## Protein abundance in human T cells four days after acute stimulation in vitro [1-490 of 4413]

Primary human T cells were activated once in culture and collected four days later as the early reference point of an in vitro exhaustion time course. Acute stimulation drives T cells into rapid growth and division, which relies heavily on glycolysis and protein synthesis.

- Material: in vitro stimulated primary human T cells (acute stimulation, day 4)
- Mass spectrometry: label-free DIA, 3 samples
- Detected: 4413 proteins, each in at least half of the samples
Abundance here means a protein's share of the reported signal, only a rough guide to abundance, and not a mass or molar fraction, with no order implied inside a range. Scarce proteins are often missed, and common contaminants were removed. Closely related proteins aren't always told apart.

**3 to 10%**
Elongation factor 1-alpha 1 (EEF1A1).

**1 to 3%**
Elongation factor 2 (EEF2); Alpha-enolase (ENO1); Glyceraldehyde-3-phosphate dehydrogenase (GAPDH); Heat shock protein HSP 90-alpha (HSP90AA1); Heat shock cognate 71 kDa protein (HSPA8); 60 kDa heat shock protein, mitochondrial (HSPD1); Plastin-2 (LCP1); Pyruvate kinase PKM (PKM).

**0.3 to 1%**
Fructose-bisphosphate aldolase A (ALDOA); Annexin A6 (ANXA6); ATP synthase F(1) complex subunit alpha, mitochondrial (ATP5F1A); ATP synthase F(1) complex subunit beta, mitochondrial (ATP5F1B); Cullin-associated NEDD8-dissociated protein 1 (CAND1); T-complex protein 1 subunit beta (CCT2); T-complex protein 1 subunit gamma (CCT3); T-complex protein 1 subunit eta (CCT7); T-complex protein 1 subunit theta (CCT8); Cofilin-1 (CFL1); Coronin-1A (CORO1A); Elongation factor 1-gamma (EEF1G); Fatty acid synthase (FASN); Filamin-A (FLNA); Histone H1.4 (H1-4); Histone H4 (H4C1); Heterogeneous nuclear ribonucleoprotein K (HNRNPK); Heat shock protein HSP 90-beta (HSP90AB1); Endoplasmin (HSP90B1); Endoplasmic reticulum chaperone BiP (HSPA5); Stress-70 protein, mitochondrial (HSPA9); L-lactate dehydrogenase A chain (LDHA); L-lactate dehydrogenase B chain (LDHB); Malate dehydrogenase, mitochondrial (MDH2); Myosin-9 (MYH9).
Nucleolin (NCL); Proliferation-associated protein 2G4 (PA2G4); Protein disulfide-isomerase A3 (PDIA3); Profilin-1 (PFN1); Phosphoglycerate kinase 1 (PGK1); Small ribosomal subunit protein RACK1 (RACK1); GTP-binding nuclear protein Ran (RAN); Large ribosomal subunit protein eL18 (RPL18); Large ribosomal subunit protein uL4 (RPL4); Large ribosomal subunit protein eL6 (RPL6); Large ribosomal subunit protein uL30 (RPL7); Large ribosomal subunit protein uL10 (RPLP0); Small ribosomal subunit protein uS13 (RPS18); Small ribosomal subunit protein eS25 (RPS25); Small ribosomal subunit protein uS3 (RPS3); Small ribosomal subunit protein eS1 (RPS3A); Small ribosomal subunit protein eS8 (RPS8); Small ribosomal subunit protein uS4 (RPS9); Triosephosphate isomerase (TPI1); Heat shock protein 75 kDa, mitochondrial (TRAP1); Transitional endoplasmic reticulum ATPase (VCP); Vimentin (VIM); 14-3-3 protein zeta/delta (YWHAZ).

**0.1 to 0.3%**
Alanine--tRNA ligase, cytoplasmic (AARS1); ATP-citrate synthase (ACLY); Actin, cytoplasmic 1 (ACTB); Actin-related protein 2 (ACTR2); Actin-related protein 3 (ACTR3); Adenosylhomocysteinase (AHCY); Neuroblast differentiation-associated protein AHNAK (AHNAK); Annexin A1 (ANXA1); Annexin A2 (ANXA2); Rho GDP-dissociation inhibitor 2 (ARHGDIB); Activating signal cointegrator 1 complex subunit 1 (ASCC1); Asparagine synthetase [glutamine-hydrolyzing] (ASNS); Bifunctional purine biosynthesis protein ATIC (ATIC).
Sodium/potassium-transporting ATPase subunit alpha-1 (ATP1A1); Calcyclin-binding protein (CACYBP); Multifunctional protein CAD (CAD); Calreticulin (CALR); Adenylyl cyclase-associated protein 1 (CAP1); T-complex protein 1 subunit delta (CCT4); T-complex protein 1 subunit epsilon (CCT5); T-complex protein 1 subunit zeta (CCT6A); Chloride intracellular channel protein 1 (CLIC1); Clathrin heavy chain 1 (CLTC); Citrate synthase, mitochondrial (CS); Exportin-2 (CSE1L); Aspartate--tRNA ligase, cytoplasmic (DARS1).
Cytoplasmic dynein 1 heavy chain 1 (DYNC1H1); Elongation factor 1-delta (EEF1D); Eukaryotic translation initiation factor 2 subunit 1 (EIF2S1); Eukaryotic translation initiation factor 3 subunit A (EIF3A); Eukaryotic initiation factor 4A-I (EIF4A1); Eukaryotic translation initiation factor 4 gamma 1 (EIF4G1); Bifunctional glutamate/proline--tRNA ligase (EPRS1); Fatty acid-binding protein 5 (FABP5); Fermitin family homolog 3 (FERMT3); Peptidyl-prolyl cis-trans isomerase FKBP4 (FKBP4); Glycine--tRNA ligase (GARS1); Trifunctional purine biosynthetic protein adenosine-3 (GART); Rab GDP dissociation inhibitor beta (GDI2).
Aspartate aminotransferase, mitochondrial (GOT2); Glucose-6-phosphate isomerase (GPI); Histone H1.5 (H1-5); Histone H2B type 1-K (H2BC12); HLA class I histocompatibility antigen, A alpha chain (HLA-A); HLA class I histocompatibility antigen, B alpha chain (HLA-B); HLA class I histocompatibility antigen, C alpha chain (HLA-C); High mobility group protein B1 (HMGB1); Heterogeneous nuclear ribonucleoprotein A1 (HNRNPA1); Heterogeneous nuclear ribonucleoproteins A2/B1 (HNRNPA2B1); Heterogeneous nuclear ribonucleoprotein D0 (HNRNPD); Heterogeneous nuclear ribonucleoprotein M (HNRNPM); Heterogeneous nuclear ribonucleoprotein U (HNRNPU).
Heat shock 70 kDa protein 4 (HSPA4); Heat shock protein 105 kDa (HSPH1); Inosine-5'-monophosphate dehydrogenase 2 (IMPDH2); Importin-4 (IPO4); Importin-5 (IPO5); Ras GTPase-activating-like protein IQGAP1 (IQGAP1); Importin subunit beta-1 (KPNB1); Prelamin-A/C (LMNA); Leucine-rich PPR motif-containing protein, mitochondrial (LRPPRC); S-adenosylmethionine synthase isoform type-2 (MAT2A); DNA replication licensing factor MCM2 (MCM2); DNA replication licensing factor MCM3 (MCM3); DNA replication licensing factor MCM4 (MCM4).
DNA replication licensing factor MCM5 (MCM5); DNA replication licensing factor MCM6 (MCM6); DNA replication licensing factor MCM7 (MCM7); Malate dehydrogenase, cytoplasmic (MDH1); DNA mismatch repair protein Msh2 (MSH2); Moesin (MSN); C-1-tetrahydrofolate synthase, cytoplasmic (MTHFD1); Myosin regulatory light chain 12B (MYL12B); Nascent polypeptide-associated complex subunit alpha, muscle-specific form (NACA); Nicotinamide phosphoribosyltransferase (NAMPT); Neuron navigator 1 (NAV1); Nucleoside diphosphate kinase B (NME2); Nuclear migration protein nudC (NUDC).
Protein disulfide-isomerase (P4HB); Bifunctional phosphoribosylaminoimidazole carboxylase/phosphoribosylaminoimidazole succinocarboxamide synthetase (PAICS); Poly(rC)-binding protein 1 (PCBP1); Proliferating cell nuclear antigen (PCNA); Protein disulfide-isomerase A4 (PDIA4); Protein disulfide-isomerase A6 (PDIA6); Phosphoglycerate mutase 1 (PGAM1); 6-phosphogluconate dehydrogenase, decarboxylating (PGD); Prohibitin 1 (PHB1); Prohibitin-2 (PHB2); Plectin (PLEC); Inorganic pyrophosphatase (PPA1); Peptidyl-prolyl cis-trans isomerase A (PPIA).
Peptidyl-prolyl cis-trans isomerase B (PPIB); Peroxiredoxin-1 (PRDX1); DNA-dependent protein kinase catalytic subunit (PRKDC); Phosphoserine aminotransferase (PSAT1); Proteasome subunit alpha type-1 (PSMA1); Proteasome subunit alpha type-6 (PSMA6); Proteasome subunit alpha type-7 (PSMA7); Proteasome activator complex subunit 1 (PSME1); Receptor-type tyrosine-protein phosphatase C (PTPRC); Ras-related protein Rab-28 (RAB28); Ras-related protein Rab-7a (RAB7A); Large ribosomal subunit protein uL16 (RPL10); Large ribosomal subunit protein uL1 (RPL10A).
Large ribosomal subunit protein uL5 (RPL11); Large ribosomal subunit protein uL11 (RPL12); Large ribosomal subunit protein eL13 (RPL13); Large ribosomal subunit protein uL13 (RPL13A); Large ribosomal subunit protein eL14 (RPL14); Large ribosomal subunit protein eL15 (RPL15); Large ribosomal subunit protein uL22 (RPL17); Large ribosomal subunit protein eL20 (RPL18A); Large ribosomal subunit protein eL22 (RPL22); Large ribosomal subunit protein uL14 (RPL23); Large ribosomal subunit protein uL23 (RPL23A); Large ribosomal subunit protein eL24 (RPL24); Large ribosomal subunit protein uL24 (RPL26).
Large ribosomal subunit protein eL27 (RPL27); Large ribosomal subunit protein uL15 (RPL27A); Large ribosomal subunit protein uL3 (RPL3); Large ribosomal subunit protein eL31 (RPL31); Large ribosomal subunit protein eL36 (RPL36); Large ribosomal subunit protein uL18 (RPL5); Large ribosomal subunit protein eL8 (RPL7A); Small ribosomal subunit protein eS10 (RPS10); Small ribosomal subunit protein uS17 (RPS11); Small ribosomal subunit protein uS15 (RPS13); Small ribosomal subunit protein uS8 (RPS15A); Small ribosomal subunit protein uS9 (RPS16); Small ribosomal subunit protein eS19 (RPS19).
Small ribosomal subunit protein uS5 (RPS2); Ubiquitin-ribosomal protein eS31 fusion protein (RPS27A); Small ribosomal subunit protein eS4, X isoform (RPS4X); Small ribosomal subunit protein uS7 (RPS5); Small ribosomal subunit protein eS6 (RPS6); Small ribosomal subunit protein uS2 (RPSA); RuvB-like 2 (RUVBL2); Splicing factor, proline- and glutamine-rich (SFPQ); Serine hydroxymethyltransferase, mitochondrial (SHMT2); Solute carrier family 25 member 3 (SLC25A3); Equilibrative nucleoside transporter 1 (SLC29A1); Amino acid transporter heavy chain SLC3A2 (SLC3A2); Staphylococcal nuclease domain-containing protein 1 (SND1).
Hsc70-interacting protein (ST13); Signal transducer and activator of transcription 1-alpha/beta (STAT1); Stress-induced-phosphoprotein 1 (STIP1); Transaldolase (TALDO1); T-complex protein 1 subunit alpha (TCP1); Transketolase (TKT); Talin-1 (TLN1); Lamina-associated polypeptide 2, isoform alpha (TMPO); Transcription intermediary factor 1-beta (TRIM28); Tubulin beta chain (TUBB); Elongation factor Tu, mitochondrial (TUFM); Ubiquitin-like modifier-activating enzyme 1 (UBA1); Valine--tRNA ligase (VARS1).
Non-selective voltage-gated ion channel VDAC1 (VDAC1); Non-selective voltage-gated ion channel VDAC2 (VDAC2); WD repeat-containing protein 1 (WDR1); X-ray repair cross-complementing protein 5 (XRCC5); X-ray repair cross-complementing protein 6 (XRCC6); Tyrosine--tRNA ligase, cytoplasmic (YARS1); Y-box-binding protein 1 (YBX1); 14-3-3 protein theta (YWHAQ).

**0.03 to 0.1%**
ATP-binding cassette sub-family E member 1 (ABCE1); ATP-binding cassette sub-family F member 1 (ABCF1); Aconitate hydratase, mitochondrial (ACO2); Actin, alpha cardiac muscle 1 (ACTC1); Alpha-actinin-1 (ACTN1); Alpha-actinin-4 (ACTN4); Adenylosuccinate lyase (ADSL); Activator of 90 kDa heat shock protein ATPase homolog 1 (AHSA1); Delta-1-pyrroline-5-carboxylate synthase (ALDH18A1); Fructose-bisphosphate aldolase C (ALDOC); AMP deaminase 2 (AMPD2); Annexin A11 (ANXA11); Annexin A5 (ANXA5); Annexin A7 (ANXA7); Acylamino-acid-releasing enzyme (APEH); DNA repair nuclease/redox regulator APEX1 (APEX1); ADP-ribosylation factor 3 (ARF3); Rho GDP-dissociation inhibitor 1 (ARHGDIA); Actin-related protein 2/3 complex subunit 1B (ARPC1B); Actin-related protein 2/3 complex subunit 2 (ARPC2); Actin-related protein 2/3 complex subunit 4 (ARPC4); Actin-related protein 2/3 complex subunit 5 (ARPC5); ATP synthase F(1) complex subunit gamma, mitochondrial (ATP5F1C); ATP synthase peripheral stalk subunit OSCP, mitochondrial (ATP5PO); V-type proton ATPase catalytic subunit A (ATP6V1A); Basigin (BSG); Mitotic checkpoint protein BUB3 (BUB3); eIF5-mimic protein 2 (BZW1).
Calnexin (CANX); Caprin-1 (CAPRIN1); F-actin-capping protein subunit alpha-1 (CAPZA1); F-actin-capping protein subunit beta (CAPZB); Carbonyl reductase [NADPH] 1 (CBR1); Hsp90 co-chaperone Cdc37 (CDC37); Cytoskeleton-associated protein 5 (CKAP5); Clustered mitochondria protein homolog (CLUH); CCHC-type zinc finger nucleic acid binding protein (CNBP); Cytosolic non-specific dipeptidase (CNDP2); Coatomer subunit alpha (COPA); Coatomer subunit beta (COPB1); Coatomer subunit beta' (COPB2); Coatomer subunit gamma-1 (COPG1); Coactosin-like protein (COTL1); Cytochrome c oxidase subunit 4 isoform 1, mitochondrial (COX4I1); Rootletin (CROCC); Tyrosine-protein kinase CSK (CSK); CTP synthase 1 (CTPS1); CXXC-type zinc finger protein 1 (CXXC1); Cytochrome c (CYCS); Drebrin-like protein (DBNL); DNA damage-binding protein 1 (DDB1); Dolichyl-diphosphooligosaccharide--protein glycosyltransferase 48 kDa subunit (DDOST); ATP-dependent RNA helicase DDX1 (DDX1); Probable ATP-dependent RNA helicase DDX17 (DDX17); Nucleolar RNA helicase 2 (DDX21); ATP-dependent RNA helicase DDX24 (DDX24).
Probable ATP-dependent RNA helicase DDX5 (DDX5); ATP-dependent RNA helicase DHX15 (DHX15); ATP-dependent RNA helicase A (DHX9); Protein diaphanous homolog 1 (DIAPH1); Dihydrolipoyl dehydrogenase, mitochondrial (DLD); Dihydrolipoyllysine-residue succinyltransferase component of 2-oxoglutarate dehydrogenase complex, mitochondrial (DLST); DNA (cytosine-5)-methyltransferase 1 (DNMT1); Deoxyuridine 5'-triphosphate nucleotidohydrolase, mitochondrial (DUT); Early endosome antigen 1 (EEA1); Eukaryotic translation initiation factor 2 subunit 3 (EIF2S3); Eukaryotic translation initiation factor 3 subunit B (EIF3B); Eukaryotic translation initiation factor 3 subunit C (EIF3C); Eukaryotic translation initiation factor 3 subunit D (EIF3D); Eukaryotic translation initiation factor 3 subunit E (EIF3E); Eukaryotic translation initiation factor 3 subunit I (EIF3I); Eukaryotic translation initiation factor 3 subunit L (EIF3L); Eukaryotic initiation factor 4A-II (EIF4A2); Eukaryotic translation initiation factor 4H (EIF4H); Eukaryotic translation initiation factor 5A-1 (EIF5A); Eukaryotic translation initiation factor 5B (EIF5B); ERO1-like protein alpha (ERO1A); Endoplasmic reticulum resident protein 29 (ERP29); Extended synaptotagmin-1 (ESYT1); Eukaryotic peptide chain release factor subunit 1 (ETF1); Electron transfer flavoprotein subunit alpha, mitochondrial (ETFA); Electron transfer flavoprotein subunit beta (ETFB); Ezrin (EZR); Phenylalanine--tRNA ligase alpha subunit (FARSA).
Phenylalanine--tRNA ligase beta subunit (FARSB); Ubiquitin-like FUBI-ribosomal protein eS30 fusion protein (FAU); Squalene synthase (FDFT1); Flap endonuclease 1 (FEN1); Fumarate hydratase, mitochondrial (FH); Far upstream element-binding protein 1 (FUBP1); Ras GTPase-activating protein-binding protein 1 (G3BP1); Glucose-6-phosphate 1-dehydrogenase (G6PD); Neutral alpha-glucosidase AB (GANAB); Stalled ribosome sensor GCN1 (GCN1); Glutamate dehydrogenase 1, mitochondrial (GLUD1); GMP synthase [glutamine-hydrolyzing] (GMPS); Aspartate aminotransferase, cytoplasmic (GOT1); GRIP1-associated protein 1 (GRIPAP1); Glutathione S-transferase omega-1 (GSTO1); Granzyme B (GZMB); Histone H3-7 (H3-7); Trifunctional enzyme subunit alpha, mitochondrial (HADHA); Trifunctional enzyme subunit beta, mitochondrial (HADHB); Host cell factor 1 (HCFC1); Hematopoietic lineage cell-specific protein (HCLS1); Hexokinase-1 (HK1); Hexokinase-2 (HK2); High mobility group protein B2 (HMGB2); Hydroxymethylglutaryl-CoA synthase, cytoplasmic (HMGCS1); Heterogeneous nuclear ribonucleoproteins C1/C2 (HNRNPC); 3-hydroxyacyl-CoA dehydrogenase type-2 (HSD17B10); Heat shock 70 kDa protein 1A (HSPA1A).
10 kDa heat shock protein, mitochondrial (HSPE1); E3 ubiquitin-protein ligase HUWE1 (HUWE1); Hypoxia up-regulated protein 1 (HYOU1); Isoleucine--tRNA ligase, cytoplasmic (IARS1); Interleukin enhancer-binding factor 2 (ILF2); Interleukin enhancer-binding factor 3 (ILF3); Importin-7 (IPO7); Integrin beta-2 (ITGB2); Lysine--tRNA ligase (KARS1); Katanin p80 WD40 repeat-containing subunit B1 (KATNB1); Importin subunit alpha-1 (KPNA2); Cytosol aminopeptidase (LAP3); Leucine--tRNA ligase, cytoplasmic (LARS1); Vesicular integral-membrane protein VIP36 (LMAN2); Lamin-B1 (LMNB1); Lon protease homolog, mitochondrial (LONP1); Leucine-rich repeat-containing protein 59 (LRRC59); Leukotriene A-4 hydrolase (LTA4H); Microtubule-associated protein RP/EB family member 1 (MAPRE1); Methionine--tRNA ligase, cytoplasmic (MARS1); NAD-dependent malic enzyme, mitochondrial (ME2); N-alpha-acetyltransferase 15, NatA auxiliary subunit (NAA15); Nucleosome assembly protein 1-like 1 (NAP1L1); Asparagine--tRNA ligase, cytoplasmic (NARS1); Nuclear autoantigenic sperm protein (NASP); Na(+)/H(+) exchange regulatory cofactor NHE-RF1 (NHERF1); Nuclear pore membrane glycoprotein 210 (NUP210); Nuclear pore complex protein Nup93 (NUP93).
Obg-like ATPase 1 (OLA1); Polyadenylate-binding protein 1 (PABPC1); Poly [ADP-ribose] polymerase 1 (PARP1); Poly(rC)-binding protein 2 (PCBP2); Phosphoenolpyruvate carboxykinase [GTP], mitochondrial (PCK2); Programmed cell death 6-interacting protein (PDCD6IP); Phosphatidylethanolamine-binding protein 1 (PEBP1); Phosphoribosylformylglycinamidine synthase (PFAS); ATP-dependent 6-phosphofructokinase, platelet type (PFKP); Phosphoglycerate kinase 2 (PGK2); D-3-phosphoglycerate dehydrogenase (PHGDH); Purine nucleoside phosphorylase (PNP); POTE ankyrin domain family member F (POTEF); Peptidyl-prolyl cis-trans isomerase D (PPID); Serine/threonine-protein phosphatase 2A 65 kDa regulatory subunit A alpha isoform (PPP2R1A); Peroxiredoxin-6 (PRDX6); Protein arginine N-methyltransferase 1 (PRMT1); Proteasome subunit alpha type-2 (PSMA2); Proteasome subunit alpha type-3 (PSMA3); Proteasome subunit alpha type-4 (PSMA4); Proteasome subunit beta type-1 (PSMB1); Proteasome subunit beta type-8 (PSMB8); 26S proteasome regulatory subunit 4 (PSMC1); 26S proteasome regulatory subunit 7 (PSMC2); 26S proteasome regulatory subunit 6A (PSMC3); 26S proteasome regulatory subunit 8 (PSMC5); 26S proteasome regulatory subunit 10B (PSMC6); 26S proteasome non-ATPase regulatory subunit 1 (PSMD1).
26S proteasome non-ATPase regulatory subunit 11 (PSMD11); 26S proteasome non-ATPase regulatory subunit 13 (PSMD13); 26S proteasome non-ATPase regulatory subunit 2 (PSMD2); 26S proteasome non-ATPase regulatory subunit 3 (PSMD3); Proteasome activator complex subunit 2 (PSME2); Prostaglandin E synthase 3 (PTGES3); Tyrosine-protein phosphatase non-receptor type 6 (PTPN6); Poly(U)-binding-splicing factor PUF60 (PUF60); Glutamine--tRNA ligase (QARS1); Ras-related protein Rab-11B (RAB11B); Ras-related protein Rab-15 (RAB15); Ras-related protein Rab-35 (RAB35); Rab3 GTPase-activating protein catalytic subunit (RAB3GAP1); Ras-related C3 botulinum toxin substrate 2 (RAC2); Ran-specific GTPase-activating protein (RANBP1); Ran GTPase-activating protein 1 (RANGAP1); Arginine--tRNA ligase, cytoplasmic (RARS1); RAS protein activator like-3 (RASAL3); RNA-binding protein 39 (RBM39); Protein RCC2 (RCC2); Transforming protein RhoA (RHOA); E3 ubiquitin-protein ligase RNF213 (RNF213); Ribonuclease inhibitor (RNH1); Large ribosomal subunit protein eL21 (RPL21); Large ribosomal subunit protein eL30 (RPL30); Large ribosomal subunit protein eL32 (RPL32); Large ribosomal subunit protein eL34 (RPL34); Large ribosomal subunit protein uL29 (RPL35).
Large ribosomal subunit protein eL33 (RPL35A); Large ribosomal subunit protein uL6 (RPL9); Dolichyl-diphosphooligosaccharide--protein glycosyltransferase subunit 1 (RPN1); Small ribosomal subunit protein eS12 (RPS12); Small ribosomal subunit protein uS11 (RPS14); Small ribosomal subunit protein uS19 (RPS15); Small ribosomal subunit protein eS17 (RPS17); Small ribosomal subunit protein uS10 (RPS20); Small ribosomal subunit protein uS12 (RPS23); Small ribosomal subunit protein eS26 (RPS26); Small ribosomal subunit protein eS28 (RPS28); Small ribosomal subunit protein eS7 (RPS7); Ribonucleoside-diphosphate reductase subunit M2 (RRM2); RNA-splicing ligase RtcB homolog (RTCB); RuvB-like 1 (RUVBL1); Deoxynucleoside triphosphate triphosphohydrolase SAMHD1 (SAMHD1); Septin-7 (SEPTIN7); Septin-9 (SEPTIN9); SERPINE1 mRNA-binding protein 1 (SERBP1); Protein SET (SET); Splicing factor 3A subunit 1 (SF3A1); Splicing factor 3B subunit 1 (SF3B1); Splicing factor 3B subunit 3 (SF3B3); Sideroflexin-1 (SFXN1); ADP/ATP translocase 2 (SLC25A5); Structural maintenance of chromosomes protein 2 (SMC2); Structural maintenance of chromosomes protein 4 (SMC4); U5 small nuclear ribonucleoprotein 200 kDa helicase (SNRNP200).
U1 small nuclear ribonucleoprotein 70 kDa (SNRNP70); U2 small nuclear ribonucleoprotein A' (SNRPA1); Small nuclear ribonucleoprotein Sm D2 (SNRPD2); Small nuclear ribonucleoprotein Sm D3 (SNRPD3); Spectrin alpha chain, non-erythrocytic 1 (SPTAN1); Spectrin beta chain, non-erythrocytic 1 (SPTBN1); Sulfide:quinone oxidoreductase, mitochondrial (SQOR); Spermidine synthase (SRM); Serine/arginine repetitive matrix protein 2 (SRRM2); Serine/arginine-rich splicing factor 1 (SRSF1); Serine/arginine-rich splicing factor 2 (SRSF2); Serine/arginine-rich splicing factor 3 (SRSF3); Lupus La protein (SSB); Serine-threonine kinase receptor-associated protein (STRAP); Activated RNA polymerase II transcriptional coactivator p15 (SUB1); Protein SGT1 homolog (SUGT1); Heterogeneous nuclear ribonucleoprotein Q (SYNCRIP); Transgelin-2 (TAGLN2); Antigen peptide transporter 1 (TAP1); Tapasin (TAPBP); Threonine--tRNA ligase 1, cytoplasmic (TARS1); Transferrin receptor protein 1 (TFRC); Thioredoxin-related transmembrane protein 1 (TMX1); Tropomyosin alpha-3 chain (TPM3); Nucleoprotein TPR (TPR); Tubulin alpha-1C chain (TUBA1C); Tubulin alpha-4A chain (TUBA4A); Tubulin-like protein alpha-4B (TUBA4B).
Tubulin beta-1 chain (TUBB1); Tubulin beta-4B chain (TUBB4B); Thymidylate synthase (TYMS); Ubiquitin-like modifier-activating enzyme 6 (UBA6); Cytochrome b-c1 complex subunit 1, mitochondrial (UQCRC1); Cytochrome b-c1 complex subunit 2, mitochondrial (UQCRC2); Ubiquitin carboxyl-terminal hydrolase 14 (USP14); Ubiquitin carboxyl-terminal hydrolase 5 (USP5); Non-selective voltage-gated ion channel VDAC3 (VDAC3); Tryptophan--tRNA ligase, cytoplasmic (WARS1); Actin nucleation-promoting factor WAS (WAS); Exportin-1 (XPO1); ATP-dependent zinc metalloprotease YME1L1 (YME1L1); 14-3-3 protein beta/alpha (YWHAB); 14-3-3 protein epsilon (YWHAE); 14-3-3 protein gamma (YWHAG); 14-3-3 protein eta (YWHAH).

Glycolytic enzymes (PKM, GAPDH, ENO1, LDHA, TPI1, ALDOA) and chaperones (HSPA8, HSPD1, HSP90AA1, HSP90AB1, the CCT subunits) rank near the top, along with translation factors, as expected for blasting, proliferating lymphocytes. Leukocyte cytoskeletal proteins such as plastin-2 (LCP1) and coronin-1A are also prominent. Values are each protein's share of total measured protein intensity, not absolute amounts.